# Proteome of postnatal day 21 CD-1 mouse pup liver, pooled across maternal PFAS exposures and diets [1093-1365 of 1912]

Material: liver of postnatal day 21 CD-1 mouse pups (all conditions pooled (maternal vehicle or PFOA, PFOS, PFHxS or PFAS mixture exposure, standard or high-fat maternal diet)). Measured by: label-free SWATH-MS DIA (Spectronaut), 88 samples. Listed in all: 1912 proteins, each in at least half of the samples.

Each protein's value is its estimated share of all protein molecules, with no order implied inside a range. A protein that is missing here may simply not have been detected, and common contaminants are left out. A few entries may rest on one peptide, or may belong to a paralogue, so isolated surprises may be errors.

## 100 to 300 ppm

• A1cf
• Abce1
• Acad12
• Acnat2
• Agpat2
• Aldoa
• Arl8b
• Asph
• Atp2a1
• Baat
• Cars1
• Ccdc47
• Cd36
• Cdc37
• Cdv3
• Ces1e
• Coq9
• Coro1b
• Cp
• Cpt1b
• Ctnna1
• Ctnnd1
• Cyp2d40
• Cyp8b1
• Dnajb11
• Egfr
• Eif1
• Eif2s3x
• Eif3b
• Eif3g
• Eif3j1
• Eif5
• Eln
• Ewsr1
• Flnb
• Gars1
• Gmps
• Gphn
• Gstt2
• H6pd
• Hm13
• Hnrnpul2
• Igkc
• Irgm1
• Isoc1
• Itgb1
• M6pr
• Mcee
• Mecr
• Mlycd
• Mocs1
• Mtarc1
• Mtdh
• Napa
• Nat8f2
• Nme1
• Nucb1
• Nudc
• Oplah
• Pabpn1
• Pdap1
• Pdcd6ip
• Pitpnb
• Plin2
• Plpbp
• Pmpca
• Pon3
• Ppp1ca
• Psmb8
• Psmd1
• Ptrh2
• Pxmp2
• Rab1b
• Rab6a
• Rab9a
• Rmdn1
• Rpl22l1
• Scpep1
• Scrn2
• Sec11a
• Sec13
• Sec22b
• Sec24a
• Sec24c
• Sec63
• Septin2
• Septin9
• Sgta
• Slco1a1
• Ssbp1
• Stard5
• Strap
• Tbca
• Tm7sf2
• Tomm6
• Tpm2
• Tubb5
• Twf1
• Txndc17
• Ubxn1
• Ugt2b34
• Ugt3a2
• Urod
• Vars1
• Vps25
• Yars1

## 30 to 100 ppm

• Aacs
• Acacb
• Acin1
• Acot3
• Acot4
• Acp6
• Aprt
• Aqp1
• Arl6ip5
• Arpc5l
• As3mt
• Atad1
• Atp6v1b2
• Caprin1
• Carhsp1
• Cbx3
• Ces2g
• Ces3b
• Chordc1
• Ckb
• Clic4
• Clint1
• Clpx
• Cnn3
• Cops2
• Cpne3
• Crat
• Creg1
• Ctsz
• Cyp2c50
• Cyp2j5
• Cyp3a41a
• Cyp4f14
• Dctn2
• Ddc
• Denr
• Dnajc11
• Dnm2
• Dtx3l
• Efhd2
• Ehd1
• Eif3i
• Eif4a2
• Eppk1
• Erap1
• Erp29
• Farsa
• Fdxr
• Fermt2
• Fhit
• Fn1
• Fubp1
• G3bp1
• Gcn1
• Gfm1
• Gimap4
• Glrx
• Glyctk
• Gm2a
• Gna11
• Gnai2
• Gys2
• Hacd3
• Hpgd
• Hprt1
• Hspg2
• Htra2
• Iah1
• Ide
• Ido2
• Impdh2
• Itpa
• Lactb
• Lars1
• Lcp1
• Ldhd
• Letm1
• Lipa
• Map4
• Matr3
• Mbl1
• Mgll
• Mix23
• Mrps28
• Msn
• Mt-Cyb
• Mthfsl
• Mup18/Mup6/Mup11
• Mvd
• Myo1b
• Ndufa5
• Ndufb7
• Ndufb8
• Nfib/Nfia
• Nudt12
• Paics
• Pals2
• Pdcd6
• Pdxk
• Pex14
• Pex19
• Pfkl
• Pgm3
• Pgp
• Pgrmc2
• Phpt1
• Picalm
• Pmpcb
• Ppa2
• Ppm1a
• Preb
• Prpf19
• Psma6
• Psmd4
• Psmd5
• Psmf1
• Ptpa
• Pyroxd2
• Raly
• Rbmxl1
• Rnps1
• Rpl21
• Rsu1
• Ruvbl2
• Sec61g
• Septin11
• Septin7
• Sf3b2
• Sf3b3
• Sfxn2
• Shpk
• Slc25a21
• Slc26a1
• Slc4a1
• Snrpa
• Sntb1
• Snx2
• Soat2
• Spcs1
• Spcs2
• Sptbn1
• Srsf5
• Ssr3
• Stoml2
• Stt3b
• Sult2a8
• Synj2bp
• Taco1
• Tagln2
• Tardbp
• Thnsl2
• Thrap3
• Timm50
• Timm8b
• Tm9sf4
• Tmed4
• Tmed7
• Tmem109
• Tmpo
• Tuba1c
• U2af1
• Uqcrq
• Usp10
• Usp14
• Vat1
• Xpnpep1
• Zmpste24